Unconventional myosin-Id (MYO1D), Equus caballus

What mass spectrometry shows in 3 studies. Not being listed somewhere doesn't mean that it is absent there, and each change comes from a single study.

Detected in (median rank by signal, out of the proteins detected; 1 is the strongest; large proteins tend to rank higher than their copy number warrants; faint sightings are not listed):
- deep digital flexor tendon: rank 500 of 3900 (1 study)
- superficial digital flexor tendon: rank 710 of 4600 (1 study)
- common digital extensor tendon: rank 670 of 3800 (1 study)
- articular cartilage: rank 680 of 3000 (1 study)
- myofibroblasts: rank 1000 of 3200 (1 study)